## Proteome of SARS-CoV-2-infected human A549 lung adenocarcinoma cells expressing ACE2, non-targeting control [1-357 of 3575]

A549 is a human lung adenocarcinoma cell line that naturally makes little ACE2, the entry receptor for SARS-CoV-2. Here it was engineered to express ACE2 and a red fluorescent histone (H2B-mRFP), carried a non-targeting CRISPR guide as a control, and was infected with SARS-CoV-2 before whole-cell lysis. Peptides were matched only against human proteins, so viral proteins are not part of this list.

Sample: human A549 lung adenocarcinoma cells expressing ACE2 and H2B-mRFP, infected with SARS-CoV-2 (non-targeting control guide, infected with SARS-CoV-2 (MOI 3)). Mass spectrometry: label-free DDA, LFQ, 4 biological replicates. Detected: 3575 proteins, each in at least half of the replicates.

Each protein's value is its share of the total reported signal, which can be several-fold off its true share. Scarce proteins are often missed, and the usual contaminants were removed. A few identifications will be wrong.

Symbol,Share (%),Found in
ACTG1,2.4,4/4
KRT18,1.5,4/4
AKR1B10,1.4,4/4
ALDH1A1,1.4,4/4
GAPDH,1.4,4/4
H2AC14/H2AC12/H2AJ/…,1.4,4/4
H4C1,1.2,4/4
ANXA1,1.2,4/4
AKR1C3,1.2,4/4
PTBP1,1.2,4/4
PKM,1.1,4/4
KRT8,1,4/4
H2BC14/H2BC15/H2BC9/…,0.92,4/4
ANXA2/ANXA2P2,0.92,4/4
S100A6,0.73,4/4
TUBB4B,0.7,4/4
EEF1A1/EEF1A1P5,0.69,4/4
RPS27A/UBC,0.67,4/4
HSP90AB1,0.66,4/4
HNRNPA1/HNRNPA1L3/HNRNPA1L2,0.65,4/4
PFN1,0.63,4/4
TUBA1B,0.62,4/4
AKR1C2,0.61,4/4
PRDX1,0.57,4/4
ENO1,0.56,4/4
LDHA,0.56,4/4
AKR1C1,0.53,4/4
HSP90AA1,0.5,4/4
ALDOA,0.5,4/4
NME2/NME2P1,0.49,4/4
TPI1,0.47,4/4
TKT,0.47,4/4
PPIA,0.47,4/4
EIF5A/EIF5AL1,0.42,4/4
HSPA8,0.4,4/4
NPM1,0.4,4/4
TXN,0.39,4/4
YWHAE,0.38,4/4
NQO1,0.38,4/4
EEF2,0.38,4/4
G6PD,0.37,4/4
GPI,0.36,4/4
PGD,0.34,4/4
VIM,0.33,4/4
H3-7,0.33,4/4
HMGB1/HMGB1P1,0.32,4/4
H3C1,0.31,4/4
LDHB,0.3,4/4
AKR1B1,0.3,4/4
H1-2,0.29,4/4
CFL1,0.29,4/4
SET,0.28,4/4
CSRP1,0.28,4/4
TMSB4X,0.27,4/4
RPLP2,0.26,4/4
HNRNPA2B1,0.26,4/4
CCT6A,0.26,4/4
GSTP1,0.25,4/4
PTMA,0.25,4/4
ACTN4,0.24,4/4
PGK1,0.24,4/4
KRT7,0.23,4/4
TUBB,0.23,4/4
SLC3A2,0.23,4/4
HSP90B1,0.23,4/4
RPLP1,0.23,4/4
STAM2,0.23,4/4
RPS14,0.22,4/4
HSPD1,0.21,4/4
AGR2,0.21,4/4
H2AZ2/H2AZ1,0.21,4/4
YWHAZ,0.2,4/4
SLC25A5,0.19,4/4
ALDH3A1,0.19,4/4
HSPA1B/HSPA1A,0.19,4/4
RPLP0/RPLP0P6,0.18,4/4
CALM3/CALM2/CALM1,0.18,4/4
MIF,0.18,4/4
RPS29,0.18,4/4
P4HB,0.18,4/4
TAGLN2,0.18,4/4
RPS17,0.17,4/4
SOD1,0.17,4/4
UGDH,0.17,4/4
CALR,0.16,4/4
FASN,0.16,4/4
MDH2,0.16,4/4
HSPA5,0.16,4/4
YBX1,0.16,4/4
FLNA,0.16,4/4
UCHL1,0.16,4/4
ASPH,0.16,4/4
PGAM1,0.16,4/4
SFN,0.16,4/4
RPSA,0.16,4/4
CAPN2,0.16,4/4
RPS18,0.16,4/4
HNRNPK,0.16,4/4
RPS13,0.15,4/4
S100A11,0.15,4/4
CPT1A,0.15,4/4
RPS9,0.15,4/4
HNRNPU,0.15,4/4
RPS20,0.14,4/4
RPL27A,0.14,4/4
DBI,0.14,4/4
PTGES3,0.14,4/4
ENO2,0.14,4/4
S100A4,0.14,4/4
SMCHD1,0.14,4/4
CANX,0.14,4/4
HSPB1,0.14,4/4
TCP1,0.14,4/4
BANF1,0.14,4/4
RAN,0.14,4/4
HNRNPH1,0.13,4/4
MSN,0.13,4/4
RPL6,0.13,4/4
MATR3,0.13,4/4
MYH9,0.13,4/4
HDAC1,0.13,4/4
HSPA9,0.13,4/4
SART1,0.13,4/4
COX5A,0.13,4/4
RPL23A,0.13,4/4
ACLY,0.13,4/4
RPL10A,0.13,4/4
RPL3,0.13,4/4
ANXA4,0.12,4/4
RPS4X/RPS4Y2,0.12,4/4
EEF1A2,0.12,4/4
PLEC,0.12,4/4
VCP,0.12,4/4
YWHAQ,0.12,4/4
YWHAB,0.12,4/4
WASHC4,0.12,4/4
HNRNPA0,0.12,4/4
CSTB,0.12,4/4
ATP5F1B,0.12,4/4
KPNB1,0.12,4/4
RPL23,0.12,4/4
RPL5,0.11,4/4
RPL22,0.11,4/4
RPL8,0.11,4/4
ARF1,0.11,4/4
YWHAG,0.11,4/4
RPL27,0.11,4/4
RPL7,0.11,4/4
LGALS1,0.11,4/4
PCNA,0.11,4/4
PCBP1,0.11,4/4
RPS12,0.11,4/4
RPS27,0.11,4/4
C1QBP,0.11,4/4
ATP5F1A,0.11,4/4
FLNB,0.11,4/4
CPLX2,0.11,4/4
ATP5F1D,0.11,4/4
EEF1D,0.11,4/4
ANKLE2,0.11,4/4
IPO7,0.11,4/4
RPL11,0.11,4/4
AHCY,0.11,4/4
RPL31,0.11,4/4
TPM2,0.11,4/4
NCL,0.1,4/4
CRIP1,0.1,4/4
HSPE1,0.1,4/4
AKR1A1,0.1,4/4
PDIA3,0.1,4/4
HNRNPC,0.1,4/4
BASP1,0.1,4/4
DPYSL2,0.1,4/4
DSTN,0.1,4/4
RPS7,0.1,4/4
MYL6,0.1,4/4
HINT1,0.1,4/4
PRDX3,0.1,4/4
TUFM,0.1,4/4
LASP1,0.1,4/4
RPL17,0.1,4/4
DDX3X,0.1,4/4
EIF4A1,0.1,4/4
ARHGDIA,0.1,4/4
CCT2,0.1,4/4
RPL7A,0.099,4/4
SERBP1,0.099,4/4
RPL4,0.099,4/4
CLTC,0.099,4/4
CD44,0.099,4/4
RPL29,0.099,4/4
RPS3A,0.097,4/4
LMNA,0.097,4/4
EZR,0.096,4/4
RPS8,0.095,4/4
NACA,0.094,4/4
RNH1,0.094,4/4
RPL10,0.094,4/4
HNRNPA3,0.093,4/4
PPIB,0.093,4/4
RPS15A,0.092,4/4
NUP155,0.091,4/4
ANXA5,0.091,4/4
TPM3,0.09,4/4
RPS28,0.09,4/4
MDH1,0.089,4/4
FKBP1A,0.089,4/4
DDT/DDTL,0.089,4/4
CSE1L,0.089,4/4
TPM4,0.089,4/4
PEBP1,0.088,4/4
NONO,0.088,4/4
PABPC1,0.088,4/4
FUS,0.088,4/4
LRRC59,0.087,4/4
RPL12,0.086,4/4
RBM3,0.086,4/4
EEF1G,0.086,4/4
AHSA1,0.085,4/4
UBE2O,0.085,4/4
TALDO1,0.085,4/4
SFPQ,0.084,4/4
KYNU,0.084,4/4
STIP1,0.084,4/4
NAP1L4,0.084,4/4
HMOX1,0.083,4/4
RPS3,0.083,4/4
CYB5B,0.083,4/4
RACK1,0.082,4/4
PDIA6,0.082,4/4
RPL19,0.082,4/4
GSTO1,0.081,4/4
CLIC1,0.081,4/4
AHNAK,0.081,4/4
PRDX6,0.081,4/4
BLVRB,0.081,4/4
RAB11B/RAB11A,0.08,4/4
RPL35,0.08,4/4
GSR,0.08,4/4
TPM1,0.079,4/4
RPS19,0.078,4/4
CENPH,0.078,2/4
RHOA,0.077,4/4
PSMD13,0.077,4/4
CBR1,0.077,4/4
LMNB1,0.077,4/4
CBX3,0.077,4/4
EIF3E,0.076,4/4
RPL15,0.076,4/4
TXNRD1,0.076,4/4
CCT3,0.075,4/4
PSMA7,0.074,4/4
PA2G4,0.074,4/4
RTN4,0.074,4/4
TUBA1C,0.073,4/4
ZC3HAV1L,0.072,3/4
PFKP,0.072,4/4
SQSTM1,0.072,4/4
TPT1,0.072,4/4
SRSF1,0.071,4/4
PPP2R1A,0.071,4/4
DYNLL1/DYNLL2,0.07,4/4
JAK1,0.07,4/4
DDX5,0.069,4/4
PRDX4,0.069,4/4
HNRNPD,0.069,4/4
RPS2,0.069,4/4
GDI2,0.068,4/4
RPS25,0.068,4/4
PARK7,0.068,4/4
RBMX,0.067,4/4
RPS10,0.067,4/4
ANP32A,0.067,4/4
FKBP4,0.067,4/4
RPL9,0.066,4/4
PCBP2,0.066,4/4
RPL26L1,0.066,4/4
EEF1B2,0.066,4/4
SLC25A3,0.066,4/4
RANBP1,0.066,4/4
FKBP3,0.066,4/4
ATAD3A/ATAD3B,0.065,4/4
RPS6,0.065,4/4
EPHX1,0.065,4/4
XRCC6,0.065,4/4
S100A10,0.064,4/4
CCT5,0.064,4/4
NAP1L1,0.064,4/4
CA12,0.064,4/4
RBBP7,0.064,4/4
FABP5,0.063,4/4
COX4I1,0.063,4/4
COTL1,0.063,4/4
TLN1,0.063,4/4
TUBB2A/TUBB2B,0.062,4/4
UBA1,0.062,4/4
VCL,0.062,4/4
RPS21,0.061,4/4
TUBB3,0.061,4/4
ACTN1,0.061,4/4
EIF6,0.061,4/4
SND1,0.061,4/4
TAF15,0.061,4/4
DDOST,0.061,4/4
CCT8,0.061,4/4
PLS3,0.06,4/4
UBE2L3,0.06,4/4
RPL28,0.06,4/4
HNRNPL,0.06,4/4
PON2,0.06,4/4
RPS5,0.06,4/4
ILF2,0.06,4/4
UBE2I,0.06,4/4
PSMA5,0.06,4/4
VDAC1,0.059,4/4
GOT2,0.059,4/4
CTSD,0.059,4/4
HNRNPAB,0.059,4/4
VDAC2,0.059,4/4
SRSF7,0.058,4/4
LGMN,0.058,4/4
UBE2N/UBE2NL,0.058,4/4
RPL14,0.058,4/4
ECHS1,0.058,4/4
HNRNPR,0.058,4/4
PHB1,0.058,4/4
GANAB,0.057,4/4
EIF3F,0.057,4/4
RPL36,0.057,4/4
GIT1,0.056,4/4
IDH1,0.056,4/4
MTHFD1,0.056,4/4
COX6A1,0.055,4/4
ALYREF,0.055,4/4
CACYBP,0.054,4/4
RPS15,0.054,4/4
RPL18,0.054,4/4
SHMT2,0.054,4/4
RPL13,0.054,4/4
G3BP1,0.054,4/4
MACROH2A1,0.054,4/4
RAB1B/RAB1C,0.054,4/4
PSAT1,0.053,4/4
TUBB6,0.053,4/4
PTGR1,0.053,4/4
PRDX5,0.053,4/4
PDIA4,0.053,4/4
TBCA,0.053,4/4
CTTN,0.053,4/4
ANP32B,0.053,4/4
PSMA1,0.052,4/4
CPSF7,0.052,4/4
RPS11,0.051,4/4
ACTR3,0.051,4/4
PPA1,0.051,4/4
FBL,0.051,4/4
CDC42,0.05,4/4

Besides actin, keratins 8 and 18, histones and glycolytic enzymes, the aldo-keto reductases AKR1B10, AKR1C1–3 and AKR1B1, ALDH1A1, NQO1 and the pentose-phosphate enzymes G6PD, PGD and TKT rank near the top. These are NRF2 target genes, and A549 cells carry a KEAP1 mutation that keeps NRF2 constitutively active.